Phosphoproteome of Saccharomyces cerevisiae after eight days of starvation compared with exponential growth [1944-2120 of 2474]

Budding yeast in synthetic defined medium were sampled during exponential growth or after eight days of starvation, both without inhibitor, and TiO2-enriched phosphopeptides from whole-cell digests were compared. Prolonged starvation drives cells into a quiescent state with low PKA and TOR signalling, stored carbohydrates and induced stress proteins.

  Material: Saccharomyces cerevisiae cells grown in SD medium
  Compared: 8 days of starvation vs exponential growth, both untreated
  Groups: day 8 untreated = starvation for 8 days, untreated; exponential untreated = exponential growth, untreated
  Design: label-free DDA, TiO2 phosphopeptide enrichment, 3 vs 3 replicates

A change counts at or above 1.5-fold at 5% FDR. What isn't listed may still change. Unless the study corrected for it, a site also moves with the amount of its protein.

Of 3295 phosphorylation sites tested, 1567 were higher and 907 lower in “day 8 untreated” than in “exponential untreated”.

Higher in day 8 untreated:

| gene | site | accession | name | fold change | consistent replicates |
| --- | --- | --- | --- | --- | --- |
| DRE2 | S158 | P36152 | Fe-S cluster assembly protein DRE2 | 2.6-fold | 3/3 |
| LSB3 | S315 | P43603 | LAS seventeen-binding protein 3 | 2.6-fold | 3/3 |
| MPT5 | S834 | P39016 | Suppressor protein MPT5 | 2.6-fold | 3/3 |
| BBC1 | T894 | P47068 | Myosin tail region-interacting protein MTI1 | 2.6-fold | 3/3 |
| RPN13 | S140 | O13563 | 26S proteasome regulatory subunit RPN13 | 2.6-fold | 3/3 |
| STB6 | S514 | P36085 | Protein STB6 | 2.5-fold | 2/2 |
| HRK1 | S139 | Q08732 | Serine/threonine-protein kinase HRK1 | 2.5-fold | 3/3 |
| KIN1 | S663 | P13185 | Serine/threonine protein kinase KIN1 | 2.5-fold | 3/3 |
| GPM1 | S197 | P00950 | Phosphoglycerate mutase 1 | 2.5-fold | 3/3 |
| TMA10 | S79 | Q06177 | Translation machinery-associated protein 10 | 2.5-fold | 3/3 |
| SGV1 | S417 | P23293 | Serine/threonine-protein kinase BUR1 | 2.5-fold | 3/3 |
| NUM1 | S2220 and/or S2221 | Q00402 | Nuclear migration protein NUM1 | 2.5-fold | 3/3 |
| HBT1 | S857 | Q07653 | Protein HBT1 | 2.5-fold | 3/3 |
| YAK1 | S127 | P14680 | Dual specificity protein kinase YAK1 | 2.5-fold | 3/3 |
| MSC3 | S363 | Q05812 | Meiotic sister-chromatid recombination protein 3 | 2.5-fold | 3/3 |
| YCF1 | S908 | P39109 | Metal resistance protein YCF1 | 2.5-fold | 3/3 |
| EIS1 | S681 | Q05050 | Eisosome protein 1 | 2.5-fold | 3/3 |
| MIG1 | T371 | P27705 | Regulatory protein MIG1 | 2.5-fold | 3/3 |
| CIC1 | S366 | P38779 | Proteasome-interacting protein CIC1 | 2.5-fold | 3/3 |
| MAF1 | S346 | P41910 | Repressor of RNA polymerase III transcription MAF1 | 2.5-fold | 3/3 |
| SWH1 | S488 | P35845 | Oxysterol-binding protein homolog 1 | 2.5-fold | 3/3 |
| GAT1 | S262 | P43574 | Transcriptional regulatory protein GAT1 | 2.5-fold | 3/3 |
| RPS21B | S84 | Q3E754 | Small ribosomal subunit protein eS21B | 2.5-fold | 3/3 |
| YCK3 | S431 | P39962 | Casein kinase I homolog 3 | 2.5-fold | 3/3 |
| ASK10 | S973 | P48361 | Activator of SKN7 protein 10 | 2.5-fold | 3/3 |
| SRP68 | S572 | P38687 | Signal recognition particle subunit SRP68 | 2.4-fold | 2/2 |
| SAP1 | S427 | P39955 | Protein SAP1 | 2.4-fold | 3/3 |
| SOL1 | T320 | P50278 | 6-phosphogluconolactonase-like protein 1 | 2.4-fold | 3/3 |
| YPK2 | T66 | P18961 | Serine/threonine-protein kinase YPK2/YKR2 | 2.4-fold | 3/3 |
| YAK1 | S128 | P14680 | Dual specificity protein kinase YAK1 | 2.4-fold | 3/3 |
| PFK26 | T169 | P40433 | 6-phosphofructo-2-kinase 1 | 2.4-fold | 3/3 |
| TDA11 | S286 | P38854 | Topoisomerase I damage affected protein 11 | 2.4-fold | 3/3 |
| SET3 | S684 | P36124 | SET domain-containing protein 3 | 2.4-fold | 3/3 |
| ALD6 | S262 | P54115 | Magnesium-activated aldehyde dehydrogenase, cytosolic | 2.4-fold | 3/3 |
| RPL7A | S11 | P05737 | Large ribosomal subunit protein uL30A | 2.4-fold | 3/3 |
| RMD8 | S175 | P43620 | Sporulation protein RMD8 | 2.4-fold | 3/3 |
| TIF4631 | S502 | P39935 | Eukaryotic initiation factor 4F subunit p150 | 2.4-fold | 2/2 |
| YLR257W | S69 | Q06146 | Uncharacterized protein YLR257W | 2.4-fold | 3/3 |
| YGR126W | T152 | P53274 | Uncharacterized protein YGR126W | 2.4-fold | 3/3 |
| YCF1 | S251 | P39109 | Metal resistance protein YCF1 | 2.4-fold | 3/3 |
| SAK1 | S1126 | P38990 | SNF1-activating kinase 1 | 2.4-fold | 3/3 |
| PSR1 | S57 | Q07800 | Phosphatase PSR1 | 2.3-fold | 3/3 |
| PIN4 | S190 | P34217 | RNA-binding protein PIN4 | 2.3-fold | 3/3 |
| TDA1 | S380 | Q03533 | Serine/threonine-protein kinase TDA1 | 2.3-fold | 3/3 |
| TCO89 | T52 | Q08921 | Target of rapamycin complex 1 subunit TCO89 | 2.3-fold | 3/3 |
| DHH1 | T10 | P39517 | ATP-dependent RNA helicase DHH1 | 2.3-fold | 2/2 |
| HXT7 | T556 | P39004 | High-affinity hexose transporter HXT7 | 2.3-fold | 3/3 |
| RAD1 | S1071 | P06777 | DNA repair protein RAD1 | 2.3-fold | 3/3 |
| SLA2 | S555 | P33338 | Protein SLA2 | 2.3-fold | 2/2 |
| FUN12 | T382 | P39730 | Eukaryotic translation initiation factor 5B | 2.3-fold | 3/3 |
| RGC1 | S481 | Q06108 | Regulator of the glycerol channel 1 | 2.3-fold | 3/3 |
| YGR237C | S127 | P50089 | Uncharacterized protein YGR237C | 2.3-fold | 3/3 |
| AIM21 | S167 | P40563 | Altered inheritance of mitochondria protein 21 | 2.3-fold | 2/2 |
| MSC3 | S151 | Q05812 | Meiotic sister-chromatid recombination protein 3 | 2.3-fold | 3/3 |
| BLM10 | S56 | P43583 | Proteasome activator BLM10 | 2.3-fold | 3/3 |
| RNR4 | T334 | P49723 | Ribonucleoside-diphosphate reductase small chain 2 | 2.3-fold | 3/3 |
| YAK1 | Y530 | P14680 | Dual specificity protein kinase YAK1 | 2.3-fold | 3/3 |
| YAP1 | S204 | P19880 | AP-1-like transcription factor YAP1 | 2.2-fold | 3/3 |
| OSH2 | T488 | Q12451 | Oxysterol-binding protein homolog 2 | 2.2-fold | 3/3 |

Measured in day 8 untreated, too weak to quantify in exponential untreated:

| gene | residue | protein id | description | replicates detected |
| --- | --- | --- | --- | --- |
| GFA1 | S238 | P14742 | Glutamine--fructose-6-phosphate aminotransferase [isomerizing] | 3/3 |
| HBT1 | T230 | Q07653 | Protein HBT1 | 3/3 |
| MTC1 | T330 | P47018 | Maintenance of telomere capping protein 1 | 3/3 |
| CYK3 | S313 | Q07533 | Cytokinesis protein 3 | 3/3 |
| PRP3 | S17 | Q03338 | U4/U6 small nuclear ribonucleoprotein PRP3 | 3/3 |
| DUF1 | S1104 | Q99247 | DUB-associated factor 1 | 3/3 |
| UBP10 | S315 | P53874 | Ubiquitin carboxyl-terminal hydrolase 10 | 3/3 |
| CTI6 | S406 | Q08923 | Histone deacetylase complex subunit CTI6 | 3/3 |
| SIF2 | S140 | P38262 | SIR4-interacting protein SIF2 | 3/3 |
| PGM2 | S461 | P37012 | Phosphoglucomutase 2 | 3/3 |
| IOC2 | S599 | Q12072 | ISWI one complex protein 2 | 3/3 |
| HEH2 | S153 | Q03281 | Inner nuclear membrane protein HEH2 | 3/3 |
| SUM1 | S621 | P46676 | Suppressor of mar1-1 protein | 3/3 |
| ASK10 | S944 | P48361 | Activator of SKN7 protein 10 | 3/3 |
| MIG1 | S268 | P27705 | Regulatory protein MIG1 | 3/3 |
| SEC53 | S2 | P07283 | Phosphomannomutase | 3/3 |
| PSK1 | S192 | P31374 | Serine/threonine-protein kinase PSK1 | 3/3 |
| WAR1 | S126 | Q03631 | Weak acid resistance protein 1 | 3/3 |
| HBT1 | S718 | Q07653 | Protein HBT1 | 3/3 |
| URA8 | S572 | P38627 | CTP synthase 2 | 3/3 |
| KIN1 | S561 | P13185 | Serine/threonine protein kinase KIN1 | 3/3 |
| YIL055C | S149 | P40523 | Uncharacterized protein YIL055C | 3/3 |
| YDL124W | S91 | Q07551 | NADPH-dependent alpha-keto amide reductase | 3/3 |
| YIL161W | T25 | P40449 | Uncharacterized protein YIL161W | 3/3 |
| PFK2 | T184 | P16862 | ATP-dependent 6-phosphofructokinase subunit beta | 3/3 |
| DCP2 | S894 | P53550 | m7GpppN-mRNA hydrolase | 3/3 |
| TFS1 | S59 | P14306 | Carboxypeptidase Y inhibitor | 3/3 |
| YHR097C | S203 | P38809 | Uncharacterized protein YHR097C | 3/3 |
| YFR016C | S523 | P43597 | Uncharacterized protein YFR016C | 3/3 |
| BUD27 | S761 | P43573 | Bud site selection protein 27 | 3/3 |
| ARG82 | T98 | P07250 | Inositol polyphosphate multikinase | 3/3 |
| DUF1 | S1089 | Q99247 | DUB-associated factor 1 | 3/3 |
| YFR016C | S954 | P43597 | Uncharacterized protein YFR016C | 3/3 |
| PSK1 | T610 | P31374 | Serine/threonine-protein kinase PSK1 | 3/3 |
| ROM2 | S193 | P51862 | RHO1 GDP-GTP exchange protein 2 | 3/3 |
| BIO4 | S50 | P53630 | Dethiobiotin synthetase | 3/3 |
| TMA20 | S47 | P89886 | Translation machinery-associated protein 20 | 3/3 |
| SCP160 | S1124 | P06105 | Protein SCP160 | 3/3 |
| APL6 | S10 | P46682 | AP-3 complex subunit beta | 3/3 |
| CIT2 | Y15 | P08679 | Citrate synthase, peroxisomal | 3/3 |
| DEF1 | T249 | P35732 | RNA polymerase II degradation factor 1 | 3/3 |
| PXL1 | T301 | P36166 | Paxillin-like protein 1 | 3/3 |
| PBP1 | S479 | P53297 | PAB1-binding protein 1 | 3/3 |
| RRT14 | S44 | P40470 | Regulator of rDNA transcription protein 14 | 3/3 |
| UBX5 | S139 | Q06682 | UBX domain-containing protein 5 | 3/3 |
| PGK1 | S413 | P00560 | Phosphoglycerate kinase | 3/3 |
| ROM2 | S36 | P51862 | RHO1 GDP-GTP exchange protein 2 | 3/3 |
| TFC7 | S365 | Q12415 | Transcription factor tau 55 kDa subunit | 3/3 |
| CUE5 | S225 | Q08412 | Ubiquitin-binding protein CUE5 | 3/3 |
| ENT2 | T33 | Q05785 | Epsin-2 | 3/3 |
| RTT103 | S319 | Q05543 | Regulator of Ty1 transposition protein 103 | 3/3 |
| KIN1 | T55 | P13185 | Serine/threonine protein kinase KIN1 | 3/3 |
| YDL199C | S20 | Q12407 | Putative metabolite transport protein YDL199C | 3/3 |
| YFR016C | S668 | P43597 | Uncharacterized protein YFR016C | 3/3 |
| GYP5 | S84 | Q12344 | GTPase-activating protein GYP5 | 3/3 |
| SEC31 | S358 | P38968 | Protein transport protein SEC31 | 3/3 |
| GLO3 | S166 | P38682 | ADP-ribosylation factor GTPase-activating protein GLO3 | 3/3 |
| DCP2 | S848 and/or S851 | P53550 | m7GpppN-mRNA hydrolase | 3/3 |
| CYR1 | S60 | P08678 | Adenylate cyclase | 3/3 |

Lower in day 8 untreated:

| gene | residue | protein id | description | fold change | consistent replicates |
| --- | --- | --- | --- | --- | --- |
| RPN13 | S135 | O13563 | 26S proteasome regulatory subunit RPN13 | 2.4-fold | 3/3 |
| ADH1 | S316 | P00330 | Alcohol dehydrogenase 1 | 2.4-fold | 3/3 |
| RPD3 | S388 | P32561 | Histone deacetylase RPD3 | 2.4-fold | 3/3 |
| SAS10 | S336 | Q12136 | Something about silencing protein 10 | 2.4-fold | 3/3 |
| ULP1 | S127 | Q02724 | Ubiquitin-like-specific protease 1 | 2.4-fold | 3/3 |
| BCK1 | S491 | Q01389 | Serine/threonine-protein kinase BCK1/SLK1/SSP31 | 2.4-fold | 2/2 |
| ROM2 | S628 | P51862 | RHO1 GDP-GTP exchange protein 2 | 2.4-fold | 3/3 |
| HOS4 | S690 | P40480 | Protein HOS4 | 2.4-fold | 3/3 |
| VAC14 | S867 | Q06708 | Vacuole morphology and inheritance protein 14 | 2.4-fold | 2/2 |
| VPS54 | S29 | Q12071 | Vacuolar protein sorting-associated protein 54 | 2.4-fold | 3/3 |
| GSY1 | S655 | P23337 | Glycogen [starch] synthase isoform 1 | 2.4-fold | 3/3 |
| DDC1 | S213 | Q08949 | DNA damage checkpoint protein 1 | 2.4-fold | 3/3 |
| BOI2 | S519 | P39969 | BEM1-interacting protein 2 | 2.4-fold | 3/3 |
| MAM3 | S637 | Q12296 | Protein MAM3 | 2.4-fold | 2/2 |
| RPS29A | S25 | P41057 | Small ribosomal subunit protein uS14A | 2.4-fold | 3/3 |
| HAA1 | S241 | Q12753 | Transcriptional activator HAA1 | 2.3-fold | 3/3 |
| CGR1 | S43 | P53188 | rRNA-processing protein CGR1 | 2.3-fold | 3/3 |
| ROD1 | S720 | Q02805 | Protein ROD1 | 2.3-fold | 3/3 |
| ECM21 | S960 | P38167 | Protein ECM21 | 2.3-fold | 3/3 |
| RSC2 | S682 | Q06488 | Chromatin structure-remodeling complex subunit RSC2 | 2.3-fold | 3/3 |
| MPP6 | S150 | P53725 | M-phase phosphoprotein 6 homolog | 2.3-fold | 2/2 |
| VRP1 | S703 | P37370 | Verprolin | 2.3-fold | 3/3 |
| BUD4 | S805 | P47136 | Bud site selection protein 4 | 2.3-fold | 3/3 |
| YSP2 | S596 | Q06681 | Membrane-anchored lipid-binding protein YSP2 | 2.3-fold | 3/3 |
| CDC14 | S467 | Q00684 | Tyrosine-protein phosphatase CDC14 | 2.3-fold | 3/3 |
| PMD1 | S992 | P32634 | Negative regulator of sporulation PMD1 | 2.3-fold | 2/2 |
| KEL1 | S503 | P38853 | Kelch repeat-containing protein 1 | 2.3-fold | 3/3 |
| DOP1 | S244 | Q03921 | Protein DOP1 | 2.3-fold | 3/3 |
| LAM4 | S401 | P38800 | Membrane-anchored lipid-binding protein LAM4 | 2.2-fold | 2/2 |
| RIM15 | S1531 | P43565 | Serine/threonine-protein kinase RIM15 | 2.2-fold | 3/3 |
| PBP4 | S22 | Q07362 | Protein PBP4 | 2.2-fold | 2/2 |
| CYR1 | S28 | P08678 | Adenylate cyclase | 2.2-fold | 3/3 |
| BPT1 | S645 | P14772 | Bile pigment transporter 1 | 2.2-fold | 3/3 |
| BUD6 | S233 | P41697 | Bud site selection protein 6 | 2.2-fold | 3/3 |
| SEG1 | S69 | Q04279 | Eisosome protein SEG1 | 2.2-fold | 3/3 |
| CYR1 | S559 | P08678 | Adenylate cyclase | 2.2-fold | 3/3 |
| NVJ2 | S622 | Q06833 | Nucleus-vacuole junction protein 2 | 2.2-fold | 3/3 |
| YHR097C | T225 | P38809 | Uncharacterized protein YHR097C | 2.2-fold | 3/3 |
| BBC1 | S103 | P47068 | Myosin tail region-interacting protein MTI1 | 2.2-fold | 3/3 |
| NOP8 | S370 | Q08287 | 60S ribosome subunit biogenesis protein NOP8 | 2.2-fold | 3/3 |
| GPA1 | S199 | P08539 | Guanine nucleotide-binding protein alpha-1 subunit | 2.2-fold | 3/3 |
| GPA1 | S200 | P08539 | Guanine nucleotide-binding protein alpha-1 subunit | 2.2-fold | 3/3 |
| INP53 | S986 | Q12271 | Polyphosphatidylinositol phosphatase INP53 | 2.2-fold | 3/3 |
| BCD1 | S330 | P38772 | Box C/D snoRNA protein 1 | 2.2-fold | 3/3 |
| SHP1 | S315 | P34223 | UBX domain-containing protein 1 | 2.2-fold | 3/3 |
| TRM2 | S93 | P33753 | tRNA (uracil(54)-C(5))-methyltransferase | 2.2-fold | 3/3 |
| TY1B-MR1 | S409 | Q04214 | Transposon Ty1-MR1 Gag-Pol polyprotein | 2.2-fold | 2/2 |
| YPK1 | T57 | P12688 | Serine/threonine-protein kinase YPK1 | 2.2-fold | 3/3 |
| STB3 | S285 | Q12427 | Protein STB3 | 2.2-fold | 3/3 |
| TOP1 | S14 | P04786 | DNA topoisomerase 1 | 2.1-fold | 3/3 |
| ELF1 | S142 | P36053 | Transcription elongation factor 1 | 2.1-fold | 3/3 |
| UFD1 | S354 | P53044 | Ubiquitin fusion degradation protein 1 | 2.1-fold | 3/3 |
| CAF120 | S494 | P53836 | CCR4-NOT transcriptional complex subunit CAF120 | 2.1-fold | 3/3 |
| NST1 | S266 | P53935 | Stress response protein NST1 | 2.1-fold | 3/3 |
| SUR7 | S293 | P54003 | Protein SUR7 | 2.1-fold | 3/3 |
| SPT7 | S88 | P35177 | SAGA complex subunit SPT7 | 2.1-fold | 2/2 |
| SLM1 | S145 | P40485 | Phosphatidylinositol 4,5-bisphosphate-binding protein SLM1 | 2.1-fold | 3/3 |
| FUN12 | S397 | P39730 | Eukaryotic translation initiation factor 5B | 2.1-fold | 3/3 |
| BRN1 | T682 | P38170 | Condensin complex subunit 2 | 2.1-fold | 3/3 |